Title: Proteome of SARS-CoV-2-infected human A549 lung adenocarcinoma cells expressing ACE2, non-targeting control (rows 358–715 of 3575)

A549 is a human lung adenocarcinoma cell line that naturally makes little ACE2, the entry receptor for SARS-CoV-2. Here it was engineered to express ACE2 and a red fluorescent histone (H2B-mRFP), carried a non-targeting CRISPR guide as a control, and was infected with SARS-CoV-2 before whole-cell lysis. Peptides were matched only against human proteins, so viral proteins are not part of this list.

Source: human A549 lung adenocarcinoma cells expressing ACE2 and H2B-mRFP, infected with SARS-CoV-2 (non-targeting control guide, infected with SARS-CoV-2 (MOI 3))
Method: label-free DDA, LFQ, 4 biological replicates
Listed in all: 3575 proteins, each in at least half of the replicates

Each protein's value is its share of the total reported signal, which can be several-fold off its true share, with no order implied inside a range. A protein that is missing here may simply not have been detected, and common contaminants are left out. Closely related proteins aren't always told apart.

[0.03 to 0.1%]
symbol,protein
AARS1,"Alanine--tRNA ligase, cytoplasmic"
ACADM,"Medium-chain specific acyl-CoA dehydrogenase, mitochondrial"
AIMP2,Aminoacyl tRNA synthase complex-interacting multifunctional protein 2
AP2B1,AP-2 complex subunit beta
APEX1,DNA repair nuclease/redox regulator APEX1
ATIC,Bifunctional purine biosynthesis protein ATIC
ATP5F1C,"ATP synthase F(1) complex subunit gamma, mitochondrial"
ATP5PO,"ATP synthase peripheral stalk subunit OSCP, mitochondrial"
B2M,Beta-2-microglobulin
B4DLN1,Mitochondrial dicarboxylate carrier
BOLA2,BolA-like protein 2
BTF3,Transcription factor BTF3
CAND1,Cullin-associated NEDD8-dissociated protein 1
CAP1,Adenylyl cyclase-associated protein 1
CAPNS1,Calpain small subunit 1
CAPZB,F-actin-capping protein subunit beta
CARHSP1,Calcium-regulated heat-stable protein 1
CAST,Calpastatin
CAV1/CAV3,Caveolin-1
CCT4,T-complex protein 1 subunit delta
CCT7,T-complex protein 1 subunit eta
CD59,CD59 glycoprotein
CD63,CD63 antigen
CDK1,Cyclin-dependent kinase 1
COMMD2,COMM domain-containing protein 2
CORO1C,Coronin-1C
CRYZ,Quinone oxidoreductase
CS,"Citrate synthase, mitochondrial"
CUTA,Protein CutA
CYB5A,Cytochrome b5
CYCS,Cytochrome c
DDX1,ATP-dependent RNA helicase DDX1
DDX21,Nucleolar RNA helicase 2
DDX39B,Spliceosome RNA helicase DDX39B
DHX9,ATP-dependent RNA helicase A
DLD,"Dihydrolipoyl dehydrogenase, mitochondrial"
DNAJA1,DnaJ homolog subfamily A member 1
DYNC1H1,Cytoplasmic dynein 1 heavy chain 1
EDC4,Enhancer of mRNA-decapping protein 4
EDF1,Endothelial differentiation-related factor 1
EIF1,Eukaryotic translation initiation factor 1
EIF2S1,Eukaryotic translation initiation factor 2 subunit 1
EIF2S3/EIF2S3B,Eukaryotic translation initiation factor 2 subunit 3
EIF3B,Eukaryotic translation initiation factor 3 subunit B
EIF3C/EIF3CL,Eukaryotic translation initiation factor 3 subunit C
EIF3G,Eukaryotic translation initiation factor 3 subunit G
EIF3H,Eukaryotic translation initiation factor 3 subunit H
EIF3K,Eukaryotic translation initiation factor 3 subunit K
EIF4B,Eukaryotic translation initiation factor 4B
EIF4H,Eukaryotic translation initiation factor 4H
ELAVL1,ELAV-like protein 1
ELOC,Elongin-C
ERH,Enhancer of rudimentary homolog
ETFA,"Electron transfer flavoprotein subunit alpha, mitochondrial"
ETFB,Electron transfer flavoprotein subunit beta
FEN1,Flap endonuclease 1
FSCN1,Fascin
FUBP1,Far upstream element-binding protein 1
GLO1,Lactoylglutathione lyase
GLRX,Glutaredoxin-1
GLRX3,Glutaredoxin-3
GNB2,Guanine nucleotide-binding protein G(I)/G(S)/G(T) subunit beta-2
GOT1,"Aspartate aminotransferase, cytoplasmic"
GRHPR,Glyoxylate reductase/hydroxypyruvate reductase
HADHA,"Trifunctional enzyme subunit alpha, mitochondrial"
HDGF,Hepatoma-derived growth factor
HDLBP,Vigilin
HMGA1,High mobility group protein HMG-I/HMG-Y
HMGB2,High mobility group protein B2
HMGB3,High mobility group protein B3
HNRNPDL,Heterogeneous nuclear ribonucleoprotein D-like
HNRNPF,Heterogeneous nuclear ribonucleoprotein F
HNRNPH3,Heterogeneous nuclear ribonucleoprotein H3
HNRNPM,Heterogeneous nuclear ribonucleoprotein M
HNRNPUL1,Heterogeneous nuclear ribonucleoprotein U-like protein 1
HSPA2,Heat shock-related 70 kDa protein 2
HSPA4,Heat shock 70 kDa protein 4
HSPH1,Heat shock protein 105 kDa
ILF3,Interleukin enhancer-binding factor 3
IMPDH2,Inosine-5'-monophosphate dehydrogenase 2
INF2,Inverted formin-2
INTS7,Integrator complex subunit 7
IQGAP1,Ras GTPase-activating-like protein IQGAP1
ITGB1,Integrin beta-1
ITPA,Inosine triphosphate pyrophosphatase
JPT1,Jupiter microtubule associated homolog 1
JUP,Junction plakoglobin
KARS1,Lysine--tRNA ligase
KHDRBS1,"KH domain-containing, RNA-binding, signal transduction-associated protein 1"
KIF21A,Kinesin-like protein KIF21A
KPNA2,Importin subunit alpha-1
LACTB2,Endoribonuclease LACTB2
LRPPRC,"Leucine-rich PPR motif-containing protein, mitochondrial"
LTA4H,Leukotriene A-4 hydrolase
LUC7L2,Luc7-like protein
MAP1B,Microtubule-associated protein 1B
MAP2K2,Dual specificity mitogen-activated protein kinase kinase 2
MAPRE1,Microtubule-associated protein RP/EB family member 1
MARCKS,Myristoylated alanine-rich C-kinase substrate
MAT2A,S-adenosylmethionine synthase isoform type-2
MCM7,DNA replication licensing factor MCM7
MESD,LRP chaperone MESD
MGST1,Microsomal glutathione S-transferase 1
MT-CO2,Cytochrome c oxidase subunit 2
MTPN,Myotrophin
MVP,Major vault protein
MYH10,Myosin-10
MYL12A/MYL12B/MYL9,Myosin regulatory light chain 12A
MYOF,Myoferlin
NAA10,N-alpha-acetyltransferase 10
NAMPT,Nicotinamide phosphoribosyltransferase
NDUFA4,Cytochrome c oxidase subunit NDUFA4
NUDC,Nuclear migration protein nudC
NUTF2,Nuclear transport factor 2
OTUB1,Ubiquitin thioesterase OTUB1
PAFAH1B3,Platelet-activating factor acetylhydrolase IB subunit alpha1
PAICS,Bifunctional phosphoribosylaminoimidazole carboxylase/phosphoribosylaminoimidazole succinocarboxamide synthetase
PARP1,Poly [ADP-ribose] polymerase 1
PBRM1,Protein polybromo-1
PCBD1,Pterin-4-alpha-carbinolamine dehydratase
PDCD5,Programmed cell death protein 5
PDCD6IP,Programmed cell death 6-interacting protein
PDXK,Pyridoxal kinase
PES1,Pescadillo homolog
PFDN6,Prefoldin subunit 6
PFN2,Profilin
PGRMC1,Membrane-associated progesterone receptor component 1
PHB2,Prohibitin-2
PNP,Purine nucleoside phosphorylase
POR,NADPH--cytochrome P450 reductase
PPA2,"Inorganic pyrophosphatase 2, mitochondrial"
PPP1CA,Serine/threonine-protein phosphatase PP1-alpha catalytic subunit
PRKCSH,Glucosidase 2 subunit beta
PRKDC,DNA-dependent protein kinase catalytic subunit
PSMA2,Proteasome subunit alpha type-2
PSMA6,Proteasome subunit alpha type-6
PSMB1,Proteasome subunit beta type-1
PSMB2,Proteasome subunit beta type-2
PSMB3,Proteasome subunit beta type-3
PSMB5,Proteasome subunit beta type-5
PSMB6,Proteasome subunit beta type-6
PSMB7,Proteasome subunit beta type-7
PSMC1,26S proteasome regulatory subunit 4
PSMC4,26S proteasome regulatory subunit 6B
PSMC5,26S proteasome regulatory subunit 8
PSMD10,26S proteasome non-ATPase regulatory subunit 10
PSMD11,26S proteasome non-ATPase regulatory subunit 11
PSMD2,26S proteasome non-ATPase regulatory subunit 2
PSMD3,26S proteasome non-ATPase regulatory subunit 3
PSMD6,26S proteasome non-ATPase regulatory subunit 6
PSMD7,26S proteasome non-ATPase regulatory subunit 7
PSME2,Proteasome activator complex subunit 2
PSME3,Proteasome activator complex subunit 3
PYGB,"Glycogen phosphorylase, brain form"
QTRT2,Queuine tRNA-ribosyltransferase accessory subunit 2
RAB10,Ras-related protein Rab-10
RAB5C,Ras-related protein Rab-5C
RAB6A,Ras-related protein Rab-6A
RAC1/RAC3/RAC2,Ras-related C3 botulinum toxin substrate 1
RARS1,"Arginine--tRNA ligase, cytoplasmic"
RBL1,Retinoblastoma-like protein 1
RBM14,RNA-binding protein 14
RCN1,Reticulocalbin-1
RDX,Radixin
RPA1,Replication protein A 70 kDa DNA-binding subunit
RPL18A,Large ribosomal subunit protein eL20
RPL21,Large ribosomal subunit protein eL21
RPL24,Large ribosomal subunit protein eL24
RPL30,Large ribosomal subunit protein eL30
RPL32,Large ribosomal subunit protein eL32
RPL38,Large ribosomal subunit protein eL38
RPS16,Small ribosomal subunit protein uS9
RPS24,Small ribosomal subunit protein eS24
RPS26/RPS26P11,Small ribosomal subunit protein eS26
SEC22B,Vesicle-trafficking protein SEC22b
SEPTIN7,Septin-7
SEPTIN9,Septin-9
SERPINH1,Serpin H1
SF3B1,Splicing factor 3B subunit 1
SLC1A5,Neutral amino acid transporter B(0)
SLC7A5,Large neutral amino acids transporter small subunit 1
SLIRP,"SRA stem-loop-interacting RNA-binding protein, mitochondrial"
SNRNP70,U1 small nuclear ribonucleoprotein 70 kDa
SNRPA,U1 small nuclear ribonucleoprotein A
SNRPD2,Small nuclear ribonucleoprotein Sm D2
SPR,Sepiapterin reductase
SPTAN1,"Spectrin alpha chain, non-erythrocytic 1"
SPTBN1,"Spectrin beta chain, non-erythrocytic 1"
SRSF2,Serine/arginine-rich splicing factor 2
SRSF3,Serine/arginine-rich splicing factor 3
SRSF6,Serine/arginine-rich splicing factor 6
SSBP1,"Single-stranded DNA-binding protein, mitochondrial"
SSRP1,FACT complex subunit SSRP1
STMN1,Stathmin
SYNCRIP,Heterogeneous nuclear ribonucleoprotein Q
TACO1,Translational activator of cytochrome c oxidase 1
TFRC,Transferrin receptor protein 1
TGM2,Protein-glutamine gamma-glutamyltransferase 2
TMED10,Transmembrane emp24 domain-containing protein 10
TMED2,Transmembrane emp24 domain-containing protein 2
TMPO,"Lamina-associated polypeptide 2, isoform alpha"
TRA2B,Transformer-2 protein homolog beta
TRIM28,Transcription intermediary factor 1-beta
TUBA4A,Tubulin alpha-4A chain
U2AF2,Splicing factor U2AF 65 kDa subunit
UBA2,SUMO-activating enzyme subunit 2
UQCRC1,"Cytochrome b-c1 complex subunit 1, mitochondrial"
UQCRFS1/UQCRFS1P1,"Cytochrome b-c1 complex subunit Rieske, mitochondrial"
UQCRH,"Cytochrome b-c1 complex subunit 6, mitochondrial"
VPS35,Vacuolar protein sorting-associated protein 35
WDR1,WD repeat-containing protein 1
XPO1,Exportin-1
XRCC5,X-ray repair cross-complementing protein 5
YWHAH,14-3-3 protein eta

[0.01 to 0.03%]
gene,description
ACAT1,"Acetyl-CoA acetyltransferase, mitochondrial"
ACTR1A,Alpha-centractin
ACTR2,Actin-related protein 2
AHNAK2,Protein AHNAK2
AIFM1,"Apoptosis-inducing factor 1, mitochondrial"
AK2,"Adenylate kinase 2, mitochondrial"
ALDH7A1,Alpha-aminoadipic semialdehyde dehydrogenase
ANXA3,Annexin A3
AP2A1,AP-2 complex subunit alpha-1
APRT,Adenine phosphoribosyltransferase
ARHGAP1,Rho GTPase-activating protein 1
ARPC2,Actin-related protein 2/3 complex subunit 2
ARPC5,Actin-related protein 2/3 complex subunit 5
ATP1A1,Sodium/potassium-transporting ATPase subunit alpha-1
ATP2A2,Sarcoplasmic/endoplasmic reticulum calcium ATPase 2
ATP5PB,"ATP synthase peripheral stalk subunit b, mitochondrial"
BAG3,BAG family molecular chaperone regulator 3
BCCIP,BRCA2 and CDKN1A-interacting protein
BCLAF1,Bcl-2-associated transcription factor 1
BLVRA,Biliverdin reductase A
CALU,Calumenin
CAPZA1,F-actin-capping protein subunit alpha-1
CBR3,Carbonyl reductase [NADPH] 3
CHMP4B,Charged multivesicular body protein 4b
CHORDC1,Cysteine and histidine-rich domain-containing protein 1
CKAP4,Cytoskeleton-associated protein 4
CLINT1,Clathrin interactor 1
CLTA,Clathrin light chain A
CNBP,CCHC-type zinc finger nucleic acid binding protein
CPS1,"Carbamoyl-phosphate synthase [ammonia], mitochondrial"
CTPS1,CTP synthase 1
CYC1,"Cytochrome c1, heme protein, mitochondrial"
DARS1,"Aspartate--tRNA ligase, cytoplasmic"
DAZAP1,DAZ-associated protein 1
DCTPP1,dCTP pyrophosphatase 1
DDB1,DNA damage-binding protein 1
DDX17,Probable ATP-dependent RNA helicase DDX17
DHX15,ATP-dependent RNA helicase DHX15
DLST,"Dihydrolipoyllysine-residue succinyltransferase component of 2-oxoglutarate dehydrogenase complex, mitochondrial"
DNAJA2,DnaJ homolog subfamily A member 2
DNAJB1,DnaJ homolog subfamily B member 1
DSG2,Desmoglein-2
DUT,"Deoxyuridine 5'-triphosphate nucleotidohydrolase, mitochondrial"
EIF1AX/EIF1AY,"Eukaryotic translation initiation factor 1A, X-chromosomal"
EIF3A,Eukaryotic translation initiation factor 3 subunit A
EIF3D,Eukaryotic translation initiation factor 3 subunit D
EIF3I,Eukaryotic translation initiation factor 3 subunit I
EIF3M,Eukaryotic translation initiation factor 3 subunit M
EIF4G2,Eukaryotic translation initiation factor 4 gamma 2
ELOB,Elongin-B
EMD,Emerin
EPRS1,Bifunctional glutamate/proline--tRNA ligase
ESD,S-formylglutathione hydrolase
G3BP2,Ras GTPase-activating protein-binding protein 2
GARS1,Glycine--tRNA ligase
GCLM,Glutamate--cysteine ligase regulatory subunit
GLUD1/GLUD2,"Glutamate dehydrogenase 1, mitochondrial"
GSPT1,Eukaryotic peptide chain release factor GTP-binding subunit ERF3A
GSPT2,Eukaryotic peptide chain release factor GTP-binding subunit ERF3B
H1-5,Histone H1.5
HACD3,Very-long-chain (3R)-3-hydroxyacyl-CoA dehydratase 3
HADHB,"Trifunctional enzyme subunit beta, mitochondrial"
HNRNPUL2,Heterogeneous nuclear ribonucleoprotein U-like protein 2
HPRT1,Hypoxanthine-guanine phosphoribosyltransferase
HSD17B10,3-hydroxyacyl-CoA dehydrogenase type-2
IDH3A,"Isocitrate dehydrogenase [NAD] subunit alpha, mitochondrial"
IDH3B,"Isocitrate dehydrogenase [NAD] subunit beta, mitochondrial"
IGF2BP1,Insulin-like growth factor 2 mRNA-binding protein 1
IMMT,MICOS complex subunit MIC60
JPT2,Jupiter microtubule associated homolog 2
KRT19,"Keratin, type I cytoskeletal 19"
LARP4,La-related protein 4
LMAN2,Vesicular integral-membrane protein VIP36
LSS,Lanosterol synthase
MAGOH/MAGOHB,Protein mago nashi homolog
MAP2K1,Dual specificity mitogen-activated protein kinase kinase 1
MAP4,Microtubule-associated protein 4
MCM4,DNA replication licensing factor MCM4
ME1,NADP-dependent malic enzyme
MT-CO1,Cytochrome c oxidase subunit 1
MYBBP1A,Myb-binding protein 1A
MYO1C,Unconventional myosin-Ic
NASP,Nuclear autoantigenic sperm protein
NIT2,Omega-amidase NIT2
NOL6,Nucleolar protein 6
NOLC1,Nucleolar and coiled-body phosphoprotein 1
NPEPPS,Puromycin-sensitive aminopeptidase
NSFL1C,NSFL1 cofactor p47
PAFAH1B2,Platelet-activating factor acetylhydrolase IB subunit alpha2
PCMT1,Protein-L-isoaspartate(D-aspartate) O-methyltransferase
PLS1,Plastin-1
POLA1,DNA polymerase alpha catalytic subunit
PPP2CA,Serine/threonine-protein phosphatase 2A catalytic subunit alpha isoform
PRPF8,Pre-mRNA-processing-splicing factor 8
PRPS1,Ribose-phosphate pyrophosphokinase 1
PSAP,Prosaposin
PSMA3,Proteasome subunit alpha type-3
PSMA4,Proteasome subunit alpha type-4
PSMB4,Proteasome subunit beta type-4
PSMC6,26S proteasome regulatory subunit 10B
PSMD1,26S proteasome non-ATPase regulatory subunit 1
RAB14,Ras-related protein Rab-14
RAB7A,Ras-related protein Rab-7a
RAD23B,UV excision repair protein RAD23 homolog B
RNPEP,Aminopeptidase B
RPL13A/RPL13AP3,Large ribosomal subunit protein uL13
RPN1,Dolichyl-diphosphooligosaccharide--protein glycosyltransferase subunit 1
RPN2,Dolichyl-diphosphooligosaccharide--protein glycosyltransferase subunit 2
RSL1D1,Ribosomal L1 domain-containing protein 1
RTCB,RNA-splicing ligase RtcB homolog
RUVBL1,RuvB-like 1
RUVBL2,RuvB-like 2
SAR1A,Small COPII coat GTPase SAR1A
SDCBP,Syntenin-1
SDHA,"Succinate dehydrogenase [ubiquinone] flavoprotein subunit, mitochondrial"
SEPTIN2,Septin-2
SERPINB1,Leukocyte elastase inhibitor
SF1,Splicing factor 1
SKP1,S-phase kinase-associated protein 1
SMC4,Structural maintenance of chromosomes protein 4
SNRNP200,U5 small nuclear ribonucleoprotein 200 kDa helicase
SNRPC,U1 small nuclear ribonucleoprotein C
SNRPD3,Small nuclear ribonucleoprotein Sm D3
SNRPE,Small nuclear ribonucleoprotein E
SRP9,Signal recognition particle 9 kDa protein
SSR4,Translocon-associated protein subunit delta
ST13/ST13P5/ST13P4,Hsc70-interacting protein
STRAP,Serine-threonine kinase receptor-associated protein
SUB1,Activated RNA polymerase II transcriptional coactivator p15
TARS1,"Threonine--tRNA ligase 1, cytoplasmic"
TBCB,Tubulin-folding cofactor B
TIMM50,Mitochondrial import inner membrane translocase subunit TIM50
TOMM40,Mitochondrial import receptor subunit TOM40 homolog
TXNDC17,Thioredoxin domain-containing protein 17
UBE2D3/UBE2D2,Ubiquitin-conjugating enzyme E2 D3
UBQLN1,Ubiquilin-1
UGP2,UTP--glucose-1-phosphate uridylyltransferase
UQCRC2,"Cytochrome b-c1 complex subunit 2, mitochondrial"
VAPA,Vesicle-associated membrane protein-associated protein A
VARS1,Valine--tRNA ligase
VBP1,Prefoldin subunit 3
VPS29,Vacuolar protein sorting-associated protein 29
WARS1,"Tryptophan--tRNA ligase, cytoplasmic"
ZNF143,Zinc finger protein 143